## Hnrnph1 (Heterogeneous nuclear ribonucleoprotein H), Rattus norvegicus

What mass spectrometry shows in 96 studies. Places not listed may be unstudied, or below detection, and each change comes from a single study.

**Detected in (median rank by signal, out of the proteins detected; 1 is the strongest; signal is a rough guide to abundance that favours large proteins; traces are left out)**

cultured neuronal cells | no. 140 of 6300 (1 study)
INS-1 cells | no. 150 of 5000 (1 study)
thymus | no. 150 of 3800 (1 study)
cerebellum molecular layer | no. 260 of 5100 (1 study)
heart primordium | no. 310 of 7200 (1 study)
INS-1E cells | no. 300 of 6300 (2 studies, 110 to 490)
cortical neurons | no. 220 of 3300 (2 studies, 88 to 350)
C6 cells | no. 140 of 1100 (2 studies, 130 to 140)
atrial cardiomyocytes | no. 320 of 4400 (1 study)
ovary | no. 250 of 2400 (1 study)
trigeminal ganglion | no. 370 of 4800 (1 study)
primitive heart tube | no. 490 of 7100 (1 study)
cerebellar white matter | no. 420 of 4900 (1 study)
spleen | no. 320 of 2600 (1 study)
testis | no. 350 of 3000 (4 studies, 250 to 400)
prostate | no. 400 of 3900 (1 study)
periodontal ligament | no. 160 of 600 (1 study)
astrocytes | no. 340 of 2200 (2 studies, 180 to 490)
medial prefrontal cortex | no. 510 of 4500 (1 study)
PC12 cells | no. 460 of 3600 (3 studies, 280 to 640)
retina | no. 180 of 520 (2 studies, 140 to 230)
INS-1 832/13 cells | no. 480 of 3200 (1 study)
colon | no. 360 of 1800 (1 study)
right atrium | no. 660 of 5700 (1 study)
left atrium | no. 660 of 5600 (1 study)
heart ventricle | no. 420 of 2100 (1 study)
lung | no. 650 of 5100 (3 studies, 400 to 1500)
neocortex | no. 540 of 3300 (1 study)
hippocampus | no. 620 of 4400 (8 studies, middle half 530 to 1400)
left ventricle | no. 740 of 5400 (1 study)
R28 cells | no. 650 of 4200 (1 study)
cardiomyocyte-neuron co-culture | no. 520 of 2500 (1 study)
right ventricle | no. 620 of 3200 (2 studies, 560 to 680)
oligodendrocyte precursor cells | no. 660 of 3400 (1 study)
NR8383 cells | no. 690 of 3600 (2 studies, 620 to 770)
RCS cells | no. 720 of 3400 (1 study)
cardiomyocytes | no. 780 of 3500 (4 studies, 570 to 1400)
ependymal cells | no. 450 of 1100 (1 study)
spinal dorsal horn | no. 580 of 1700 (1 study)
bone marrow mesenchymal stromal cells | no. 1200 of 7300 (1 study)
heart | no. 870 of 3200 (8 studies, middle half 630 to 1300)
neurointermediate lobe of pituitary | no. 1300 of 7400 (2 studies, 380 to 2300)
liver | no. 790 of 2600 (9 studies, middle half 670 to 1200)
skeletal muscle | no. 860 of 2600 (2 studies, 770 to 960)
brain | no. 980 of 3200 (7 studies, 240 to 1600)
kidney | no. 1100 of 4000 (6 studies, 570 to 2900)
medial amygdala | no. 1200 of 4500 (1 study)
spinal cord | no. 1500 of 6200 (3 studies, 1200 to 2200)
submandibular gland | no. 1300 of 4700 (1 study)
cardiac fibroblasts | no. 1000 of 2800 (1 study)
plantaris muscle | no. 710 of 1100 (1 study)
cerebral cortex | no. 1400 of 3900 (1 study)
heart left ventricle | no. 1300 of 3300 (4 studies, 530 to 1900)
glomerulus | no. 1800 of 6200 (1 study)
frontal cortex | no. 1800 of 5800 (2 studies, 1800 to 1900)
spermatocytes | no. 1700 of 4300 (1 study)
spermatids | no. 1700 of 4200 (1 study)
Sertoli cells | no. 1800 of 4400 (1 study)
visual cortex | no. 1200 of 1900 (1 study)
kidney tubules | no. 2400 of 5900 (1 study)
lateral septum | no. 2400 of 3800 (1 study)

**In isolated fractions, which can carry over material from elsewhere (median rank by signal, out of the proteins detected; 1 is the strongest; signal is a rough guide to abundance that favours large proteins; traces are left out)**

INS-1E cells, nucleus | no. 14 of 9300 (1 study)
forebrain, nucleus | no. 34 of 850 (1 study)
liver, microsomes | no. 160 of 5400 (1 study)
INS-1E cells, membranes | no. 230 of 9300 (1 study)
spermatids, manchette | no. 170 of 1700 (1 study)
PC12 cells, culture medium | no. 220 of 1600 (2 studies, 140 to 290)
cultured neuronal cells, culture medium | no. 670 of 2900 (1 study)
L6 myoblasts, membranes | no. 1100 of 6200 (1 study)

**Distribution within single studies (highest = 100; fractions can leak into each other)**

testis 100, spleen 93, lung 74, brain 54, down to skeletal muscle 28
testis 100, lung 60, kidney 43, skeletal muscle 36
testis 100, brain 69, kidney 58, liver 46
fractions of INS-1E cells: nucleus 100, whole 10, membranes 6, cytoplasm 2

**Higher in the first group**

3 days of differentiation vs undifferentiated myoblasts [membrane-enriched fraction of rat L6 myoblast cell line differentiated into myotubes]: 1.7-fold (n=3)
7-day myotubes vs undifferentiated myoblasts [membrane-enriched fraction of rat L6 myoblast cell line differentiated into myotubes]: 1.9-fold (n=3)

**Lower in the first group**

VAMP7 knockout vs wild type [secreted proteins in the culture medium of rat PC12 cells]: 4.2-fold (n=3)

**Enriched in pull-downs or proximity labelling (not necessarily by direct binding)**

AKAP2 immunoprecipitation vs control IgG [anti-AKAP2 immunoprecipitations from primary rat cardiac fibroblasts]: quantified only in AKAP2 IP (n=3)

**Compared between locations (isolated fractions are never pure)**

cardiac fibroblasts vs cardiomyocytes [Rattus norvegicus]: 1.5-fold higher (n=3)
cytoplasm vs total lysate [Rattus norvegicus INS-1E cells]: 8.4-fold lower (n=3)
membrane fraction vs total lysate [Rattus norvegicus INS-1E cells]: 2-fold lower (n=3)
nucleus vs total lysate [Rattus norvegicus INS-1E cells]: 9.6-fold higher (n=3)
testis vs liver, both fresh frozen [Rattus norvegicus]: 5.5-fold higher (n=4)
testis vs kidney [Rattus norvegicus]: 2.4-fold higher (n=4)
testis vs liver [Rattus norvegicus]: 2.3-fold higher (n=3)

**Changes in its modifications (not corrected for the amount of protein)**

S104 phosphorylation (A0A0G2JTG7): myocardial hypertrophy and fibrosis model vs control [rat cardiac cells in an in vitro model of myocardial hypertrophy and fibrosis]: 1.5-fold higher (n=3)